== Candida albicans FRE10 – ferric-chelate reductase (NADPH) [Q59PA1] ==

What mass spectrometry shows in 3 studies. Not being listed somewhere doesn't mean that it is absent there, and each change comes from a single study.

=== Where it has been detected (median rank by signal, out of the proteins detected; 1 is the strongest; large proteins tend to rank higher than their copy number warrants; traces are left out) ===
cultured cells; no. 750 of 3600 (3 studies, 700 to 1600)

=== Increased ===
60 min copper stress vs before copper, wild type [Candida albicans cells]: 1.6-fold (n=2)

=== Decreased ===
Spider medium vs YNB minimal medium [Candida albicans SC5314 cells]: 8.2-fold (n=4)
15 min copper stress vs before copper, wild type [Candida albicans cells]: 1.5-fold (n=3)